# Mus musculus Methylosome subunit pICln (Clns1a) [Q61189]

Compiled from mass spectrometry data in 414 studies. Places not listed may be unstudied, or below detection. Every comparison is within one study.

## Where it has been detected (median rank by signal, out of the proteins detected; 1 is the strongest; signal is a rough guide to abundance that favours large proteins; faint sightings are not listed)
BMA3.1A7 cells: #680 of 5500 (1 study)
neuroblastoma tumor: #840 of 8200 (2 studies, 550 to 1100)
CGR8 cells: #750 of 6000 (1 study)
pancreatic epithelial cells: #720 of 5400 (1 study)
BV-2 cells: #820 of 6200 (3 studies, 790 to 1200)
lung adenocarcinoma cells: #810 of 5500 (1 study)
Hoxb8 progenitor cells: #770 of 4800 (1 study)
head: #960 of 5800 (1 study)
retinal progenitor cells: #910 of 4700 (1 study)
ovary: #1200 of 7900 (1 study)
femur: #1100 of 6200 (1 study)
IMG microglial cells: #1200 of 7700 (2 studies, 830 to 1600)
mammary tumor cells: #760 of 2700 (1 study)
pancreatic cancer organoids: #1100 of 5100 (1 study)
renal proximal tubule cells: #680 of 2000 (1 study)
embryonic cerebral cortex: #1200 of 6200 (2 studies)
pluripotent stem cells: #1300 of 7000 (1 study)
hematopoietic progenitor cells: #1300 of 6600 (1 study)
Hepa 1-6 cells: #1200 of 6100 (2 studies, 1100 to 1400)
morula: #1000 of 4300 (2 studies, 720 to 1400)
hepatocytes: #1000 of 3900 (3 studies, 620 to 5200)
neocortex: #1200 of 5100 (1 study)
forearm bone: #1300 of 6400 (1 study)
neural stem cells: #1100 of 4000 (3 studies, 340 to 2500)
thymus: #1500 of 7800 (3 studies, 1400 to 3300)
primary myoblasts: #1300 of 6000 (1 study)
fetal liver HSPCs: #1100 of 3800 (1 study)
hypothalamus: #1400 of 6700 (4 studies, 1200 to 3600)
pelvis: #1400 of 6100 (1 study)
Neuro-2a cells: #1500 of 6900 (3 studies, 1400 to 2400)
mini-oocytes: #1400 of 6000 (1 study)
blood progenitor cells: #1600 of 8300 (1 study)
gastruloids: #1300 of 5000 (1 study)
preMegE bone marrow progenitors: #1200 of 4200 (1 study)
blastocyst: #1300 of 4400 (3 studies, 1100 to 2000)
embryo: #1400 of 5400 (2 studies, 870 to 1900)
preCFU-E bone marrow progenitors: #1300 of 4400 (1 study)
B16-F10 cells: #1700 of 7400 (1 study)
large intestine: #1700 of 7300 (1 study)
Pfa1 cells: #1300 of 4100 (1 study)
J774A.1 cells: #1600 of 5900 (1 study)
cytotoxic T cells: #1600 of 6600 (5 studies, 1400 to 1900)
hepatoma cells: #1900 of 8600 (1 study)
hematopoietic stem cells: #1500 of 5100 (2 studies, 960 to 2000)
embryonic stem cells: #1500 of 5000 (25 studies, middle half 960 to 2000)
leukemia stem cells: #1600 of 6100 (2 studies, 1400 to 1900)
cortical cultures: #1100 of 2700 (2 studies, 470 to 1700)
immortalized bone marrow-derived macrophages: #1400 of 4400 (5 studies, 710 to 2000)
pre-B cells: #1200 of 3000 (2 studies, 1000 to 1300)
muscle satellite cells: #1100 of 2700 (1 study)
somites: #1900 of 7500 (1 study)
CD4+ T cells: #1800 of 7100 (7 studies, 1300 to 4900)
full-grown oocytes: #1400 of 3800 (2 studies, 900 to 1800)
embryo head: #1900 of 7400 (1 study)
NCU10K cells: #1300 of 3600 (1 study)
RAW264.7 cells: #1600 of 4900 (5 studies, 960 to 2900)
gonadal adipose tissue: #1800 of 6400 (1 study)
colon: #2200 of 8800 (3 studies, 1400 to 3000)
CD8+ T cells: #1900 of 6600 (13 studies, middle half 890 to 3100)
embryonic fibroblasts: #1800 of 6400 (21 studies, middle half 1700 to 2500)
oocytes: #1400 of 3800 (4 studies, 1100 to 3600)
Th2 cells: #2000 of 7100 (1 study)
naive CD4+ T cells: #1600 of 4500 (1 study)
intestine: #2100 of 7800 (2 studies, 2000 to 2200)
spleen: #2000 of 7000 (10 studies, middle half 1800 to 2300)
NIH-3T3 cells: #1700 of 5300 (6 studies, 1500 to 3500)
C2C12 myoblasts: #990 of 1700 (1 study)
posterior presomitic mesoderm: #2100 of 7400 (1 study)
Pfa1 embryonic fibroblasts: #1300 of 2800 (1 study)
activated T cells: #1200 of 2300 (1 study)
AML cells: #1900 of 5600 (1 study)
bone marrow: #2200 of 7600 (2 studies, 1400 to 3000)
AML12 cells: #1900 of 5600 (2 studies, 1600 to 2100)
podocytes: #2100 of 7400 (1 study)
olfactory bulb: #1700 of 4800 (2 studies, 1600 to 1800)
T cells: #2100 of 6800 (2 studies, 1200 to 2900)
paw skin: #2100 of 6900 (2 studies, 1600 to 2600)
intestinal organoids: #1700 of 4600 (3 studies, 1400 to 3100)
anterior presomitic mesoderm: #2200 of 7500 (1 study)
lung tumor-derived cells: #1100 of 2000 (1 study)
oocytes and preimplantation embryos: #1300 of 2600 (1 study)
bone marrow pro/pre-B cells: #1600 of 4200 (1 study)
macrophages: #1900 of 5500 (2 studies, 1300 to 2600)
cancer-associated fibroblasts: #2000 of 5500 (1 study)
peritoneal macrophages: #2200 of 6800 (1 study)
cerebellum: #2100 of 6300 (4 studies, 1500 to 3200)
pancreatic islets: #2300 of 7200 (4 studies, 2100 to 2400)
muscle stem cells: #2000 of 5900 (2 studies, 1800 to 2300)
immortalized macrophages: #1900 of 4900 (1 study)
naive CD8+ T cells: #1900 of 4700 (2 studies, 1800 to 1900)
activated B cells: #2400 of 7800 (2 studies, 1500 to 3300)
NSC-34 cells: #2200 of 6300 (1 study)
iKras PDAC cells: #2000 of 5100 (1 study)
MutuDC cells: #2200 of 6400 (1 study)
bone marrow-derived macrophages: #2200 of 6300 (6 studies, 1400 to 4100)
primary hepatocytes: #2000 of 4900 (2 studies, 1100 to 2800)
Th17 cells: #1900 of 4600 (2 studies, 1800 to 2000)
retina: #2000 of 5300 (6 studies, 1400 to 3100)
Ba/F3 cells: #2000 of 4900 (3 studies, 980 to 2100)
cortical cultures (Mus musculus with Human alphaherpesvirus 1): #1800 of 4100 (1 study)
induced regulatory T cells: #1800 of 3800 (1 study)
cardiac outflow tract: #2300 of 6200 (1 study)
spinal cord macrophages: #2700 of 8400 (1 study)
γδT17 cells: #2300 of 6100 (1 study)
late 2-cell embryo: #2100 of 5200 (2 studies, 1400 to 2800)
fibroblasts: #2300 of 6400 (2 studies, 1800 to 2800)
lung fibroblasts: #2500 of 7100 (1 study)
skeletal muscle: #1800 of 3800 (7 studies, 1300 to 3100)
pancreatic cancer cells: #2500 of 7100 (1 study)
microglia: #2300 of 6000 (9 studies, middle half 1700 to 2700)
aorta: #1900 of 4000 (2 studies, 1200 to 2500)
MII oocytes: #2200 of 5200 (2 studies, 1500 to 2800)
pancreas: #2600 of 7400 (2 studies, 2500 to 2700)
spleen T cells: #1700 of 3300 (1 study)
Hoxb8-FL cells: #1500 of 2600 (1 study)
mast cells: #2500 of 6600 (1 study)
testis: #2400 of 6200 (6 studies, 1800 to 3400)
reticulocytes: #1400 of 2000 (1 study)
calvaria: #2100 of 4600 (1 study)
midbrain: #2200 of 5100 (1 study)
late 1-cell embryo: #2200 of 5200 (2 studies, 2000 to 2500)
bone marrow inflammatory monocytes: #2500 of 6700 (1 study)
Y1 cells: #1800 of 3400 (1 study)
Paneth cells: #2100 of 4600 (1 study)
E0771 cells: #2400 of 6000 (1 study)
small cell lung cancer cells: #2400 of 5700 (1 study)
MH22a cells: #2500 of 6300 (1 study)
LM3 cells: #2400 of 5800 (1 study)
ML-1 cells: #2700 of 7000 (1 study)
spinal cord: #2300 of 5400 (2 studies, 1600 to 3000)
MEF cells: #2300 of 5100 (1 study)
RAW264.7 cells (Mus musculus with Streptococcus suis): #1700 of 2800 (1 study)
T-cell blasts: #2100 of 4100 (1 study)
bEnd.3 cells: #2400 of 5300 (2 studies, 1900 to 2800)
stomach: #2900 of 7700 (3 studies, 2100 to 3600)
Paneth cells (Mus musculus with Salmonella enterica): #2200 of 4600 (1 study)
nucleus accumbens: #2500 of 5400 (1 study)
splenic red pulp macrophages: #2700 of 6400 (1 study)
cortex: #2700 of 6700 (1 study)
spinal cord neural stem cells: #2500 of 5400 (1 study)
Hoxb8-derived macrophages: #2400 of 5100 (2 studies, 2300 to 2500)
forepaw: #2000 of 3500 (1 study)
hippocampus: #2800 of 6600 (13 studies, middle half 2500 to 3000)
striatum: #2600 of 5700 (7 studies, 1600 to 5600)
back skin: #2100 of 3600 (1 study)
cultured microglia: #3000 of 7000 (1 study)
astrocytes: #2900 of 6800 (2 studies, 2300 to 3600)
dorsal root ganglion: #3300 of 8800 (2 studies, 2800 to 3900)
brain: #2800 of 5900 (20 studies, middle half 2300 to 3500)
epididymal white adipose tissue: #3000 of 6700 (2 studies, 2900 to 3000)
cerebral cortex: #3000 of 6800 (7 studies, 1600 to 5100)
B cells: #2800 of 6000 (3 studies, 2100 to 3800)
natural killer cells: #2500 of 4600 (1 study)
preosteoclasts: #2700 of 5600 (1 study)
small intestine: #2900 of 6000 (2 studies, 2100 to 3600)
sciatic nerve: #3100 of 6700 (4 studies, 2000 to 3600)
spermatogonia: #2900 of 5900 (2 studies, 1900 to 3900)
lineage-negative bone marrow cells: #2400 of 4000 (1 study)
KPK cells: #2300 of 3700 (1 study)
dentate gyrus granule cell layer: #2300 of 3700 (1 study)
hippocampal neurons: #3300 of 7300 (2 studies, 2600 to 3900)
marginal zone B cells: #2700 of 4900 (1 study)
splenic marginal zone B cells: #2700 of 4900 (1 study)
intestinal crypts: #2400 of 4100 (1 study)
hippocampal CA pyramidal cell layer: #2300 of 3800 (1 study)
peritoneal exudate cells: #2700 of 4700 (1 study)
brown adipose tissue: #3000 of 6000 (2 studies, 2400 to 3600)
left ventricle: #2800 of 5100 (2 studies)
spinal cord stem cell cultures: #2800 of 4900 (1 study)
heart: #2700 of 4700 (15 studies, middle half 2100 to 3100)
lymph node T cells: #3300 of 7000 (1 study)
B16 cells: #3000 of 5600 (1 study)
intestinal epithelial cells: #3400 of 7300 (1 study)
Hoxb8-derived neutrophils: #2500 of 3900 (1 study)
neural retina: #3100 of 6200 (2 studies, 3100 to 3200)
pericytes: #2800 of 5000 (1 study)
gastrocnemius muscle: #2700 of 4700 (2 studies, 2200 to 3200)
kidney medullary cells: #2600 of 4200 (1 study)
inhibitory forebrain neurons: #2400 of 3800 (1 study)
N9 microglia: #3200 of 6300 (1 study)
subcutaneous white adipose tissue: #3100 of 6100 (3 studies, 2100 to 3200)
adipose tissue: #3200 of 6500 (1 study)
lung: #3500 of 7400 (8 studies, middle half 3000 to 3600)
colon epithelial cells: #3100 of 5800 (2 studies, 1900 to 4200)
mIMCD-3 cells: #2800 of 4700 (1 study)
liver: #3100 of 5700 (35 studies, middle half 2500 to 3600)
MIN6 cells: #3700 of 8300 (1 study)
glomerulus: #3500 of 7400 (2 studies, 2400 to 4700)
lung neutrophils: #2600 of 3800 (1 study)
LLC cells: #3100 of 5500 (1 study)
right ventricle: #3000 of 4900 (1 study)
round spermatids: #3300 of 6100 (2 studies, 2900 to 3600)
cortical neurons: #3300 of 6000 (3 studies, 1500 to 3500)
spermatocytes: #3500 of 7000 (1 study)
gonadal white adipocytes: #3700 of 7600 (1 study)
kidney: #3700 of 7100 (8 studies, middle half 2900 to 4000)
kidney glomerulus: #4100 of 8800 (1 study)
activated splenocytes: #3100 of 5000 (1 study)
peritoneal mast cells: #3000 of 4700 (1 study)
lung tumor: #3300 of 5500 (1 study)
spleen B cells: #3300 of 5300 (1 study)
cortical astrocytes: #3800 of 6500 (1 study)
skin fibroblasts: #3500 of 5400 (1 study)
cardiomyocytes: #3700 of 5800 (2 studies, 3600 to 3800)
thalamus: #4600 of 8800 (1 study)
glomeruli: #4900 of 9700 (1 study)
proximal colon: #3900 of 5900 (1 study)
ileum: #4000 of 6100 (1 study)
brain endothelial cells: #4400 of 7200 (1 study)
prefrontal cortex: #4100 of 6200 (1 study)
distal colon: #4000 of 6000 (1 study)
mammary xenograft tumor (Homo sapiens with Mus musculus): #4800 of 8100 (1 study)
colon epithelium (Mus musculus with Citrobacter rodentium): #4300 of 6300 (1 study)
thoracic aorta: #5500 of 7900 (1 study)
visceral adipose tissue: #6000 of 8700 (1 study)

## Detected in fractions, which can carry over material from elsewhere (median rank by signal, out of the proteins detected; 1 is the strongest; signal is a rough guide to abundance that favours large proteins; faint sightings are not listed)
bone marrow, cytoplasm: #760 of 7300 (1 study)
embryonic stem cells, cytosol: #860 of 3300 (1 study)
cancer-associated fibroblasts, culture medium: #940 of 3400 (1 study)
mesothelial cells, cytosol: #1200 of 4200 (1 study)
embryonic stem cells, nucleus: #1200 of 4200 (1 study)
embryonic stem cells, chromatin: #2200 of 7900 (1 study)

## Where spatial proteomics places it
cytoplasm: liver

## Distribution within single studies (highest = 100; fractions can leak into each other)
thymus 100, spleen 38
BV-2 cells 100, cultured microglia 23, microglia 20
bone marrow 100, skeletal muscle 96, liver 93, large intestine 90, down to lung 42
paw skin 100, dorsal root ganglion 51, dorsal spinal cord 46, sciatic nerve 30
fractions of neural stem cells: cytosol 100, whole 55, nucleus 7

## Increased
anti-IgM (40 h) vs naive [B cells purified from lymph nodes of adult C57BL/6 mice]: 1.7x (n=3)
anti-IgM + anti-CD40 (40 h) vs naive [B cells purified from lymph nodes of adult C57BL/6 mice]: 1.9x (n=3)
anti-IgM + anti-CD40 + IL-4 (40 h) vs naive [B cells purified from lymph nodes of adult C57BL/6 mice]: 1.7x (n=3)
Ant2 knockout vs wild type [CD8 T cells from spleen of mice]: quantified only in Ant2 knockout (n=5)
CD3/CD28 stimulation for 48 h vs not stimulated, Foxk1 knockout [CD8+ T cells from wild-type mice]: 2.3x (n=4)
neonatal vs normal-hearing adult [cochleae of male BALB/c mice vs cochleae of adult male BALB/c mice]: 3.2x (n=3)
serum/LIF steady state vs 2iL ground state [mouse E14Tg2a embryonic stem cells]: 2.2x (n=3)
epiblast-like stem cells (72 h) vs 2iL ground state [mouse E14Tg2a embryonic stem cells]: 1.8x (n=3)
2iL to serum/LIF for 3 days vs 2iL [mouse E14Tg2a embryonic stem cells]: 1.5x (n=3)
48 h vs 0 h [mouse embryonic stem cell-derived gastruloids]: 1.5x (n=3)
120 h vs 0 h [mouse embryonic stem cell-derived gastruloids]: 1.7x (n=3)
medium from Atg7 knockout adipocytes vs medium from wild type adipocytes, both on high-fat diet [medium conditioned for 24 h by gonadal white adipose tissue adipocytes from high-fat-diet-fed mice]: 1.6x (n=4)
hepatocyte-specific Atg7 knockout vs control [cytoplasmic fraction of livers from 3-month-old C57BL/6 mice]: 2.5x
IL-4 vs untreated [cultured primary mouse mast cells]: 1.5x (n=4)
IgE and IL-4 vs untreated [cultured primary mouse mast cells]: 1.5x (n=4)
valinomycin vs vehicle [mouse NIH-3T3 fibroblasts]: quantified only in Valinomycin (n=3)
round spermatids vs late diplotene spermatocytes [sorted male germ cells from mouse testis]: 1.5x (n=3)

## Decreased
trametinib plus nintedanib (3 days) vs untreated [secreted proteins in concentrated culture supernatant of mouse 9091 pancreatic cancer cells]: 2.2x (n=3)
trametinib plus nintedanib (7 days) vs untreated [secreted proteins in concentrated culture supernatant of mouse 9091 pancreatic cancer cells]: 3.1x (n=3)
Compound 27 Elovl1 inhibitor (7 days) vs vehicle [membrane fraction of bone marrow cells from INR leukemic mice co-cultured with bone marrow endothelial cells]: quantified only in 7 d vehicle (n=3)
day 4 neutrophils vs day 0 progenitors, control cells [neutrophils differentiated from mouse Hoxb8 cells for 4 days vs mouse Hoxb8 cell-derived progenitors, before differentiation]: 5x (n=3)
Pam3CSK4 (100 ng/mL, 6 h) vs untreated [immortalized bone-marrow-derived macrophages from mice]: 2.2x (n=3)
4 weeks vs 1 week of age [kidney of C57BL/6J mice]: 1.5x (n=10)
late 1-cell embryo vs MII oocyte [mouse oocytes and preimplantation embryos]: 1.5x (n=3)
4F mini-oocytes (day 21) vs in vivo fully grown oocytes [oocyte-like cells (mini-oocytes) induced in culture from mouse embryonic stem cells vs fully grown oocytes collected from ovaries of mice]: 1.9x (n=3)
8F mini-oocytes (day 21) vs in vivo fully grown oocytes [oocyte-like cells (mini-oocytes) induced in culture from mouse embryonic stem cells vs fully grown oocytes collected from ovaries of mice]: 1.8x (n=3)
24 h 2D culture of primary hepatocytes vs whole liver [primary hepatocytes isolated from liver of adult male C57BL/6NTac mice and 2D-cultured vs liver of adult male C57BL/6NTac mice]: 2.7x (n=8)
early diplotene vs late pachytene spermatocytes [sorted male germ cells from mouse testis]: 2.3x (n=3)
NHWD870 (4 mg/kg, 3 weeks) vs untreated [testis of six-week-old male C57 mice]: 1.7x (n=3)

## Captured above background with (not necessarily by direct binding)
tagged Ago2 pull-down vs untagged control [anti-FLAG immunoprecipitates from mouse embryonic stem cells]: 17x (n=3)
Anxa1-Cre APEX2 pull-down vs Cre-negative control, Lrrk2 G2019S vehicle [streptavidin pull-downs of APEX2-biotinylated proteins from the striatum of adult mice with Anxa1-Cre-targeted dopamine axons]: quantified only in G2019S vehicle (n=3)

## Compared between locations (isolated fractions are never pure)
isolated brain endothelial cells vs full brain tissue [Mus musculus]: 3.4x lower (n=4)
kidney vs liver, ZT4 [Mus musculus nuclear extract]: 1.9x higher (n=3)
lung vs liver, ZT7 [Mus musculus nuclear extract]: 2.8x higher (n=3)
nucleus vs whole cell input [mouse neural stem cells]: 7.4x lower (n=4)
nucleus vs cytosol [mouse neural stem cells]: 14x lower (n=4)
exosomes vs parental cell lysate [Mus musculus T-cell blasts]: 2.3x lower (n=3)
thymus vs spleen [Mus musculus]: 2.3x higher (n=3)